**IK cytokine (IK) in Gallus gallus**

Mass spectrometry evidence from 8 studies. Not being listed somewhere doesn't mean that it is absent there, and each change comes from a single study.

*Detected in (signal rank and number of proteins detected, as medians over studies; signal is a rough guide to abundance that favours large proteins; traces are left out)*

chondrogenic micromass culture — #1100 of 5900 (1 study)
bursa of Fabricius (Gallus gallus with Reticuloendotheliosis virus) — #1200 of 5600 (1 study)
midbrain — #1300 of 5800 (1 study)
DT40 cells — #1500 of 5100 (2 studies, 1200 to 1800)
brain — #2500 of 6300 (1 study)
liver — #2500 of 5300 (1 study)

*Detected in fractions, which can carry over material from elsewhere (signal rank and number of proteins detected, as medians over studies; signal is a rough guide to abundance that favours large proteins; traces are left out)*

DT40 cells, chromatin — #74 of 4200 (1 study)

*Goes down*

day 15 vs day 1 of chondrogenic culture — chondrogenic micromass cultures from chicken embryonic limb bud chondroprogenitor cells — 3.3× (n=3)
day 6 vs day 1 of chondrogenic culture — chondrogenic micromass cultures from chicken embryonic limb bud chondroprogenitor cells — 5.5× (n=3)

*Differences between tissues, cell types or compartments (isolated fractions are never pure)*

migrasomes (collagen) vs cell body — Gallus gallus embryo cells — 3.2× lower (n=3)
migrasomes (trypsin) vs cell body — Gallus gallus embryo cells — 3.2× lower (n=2)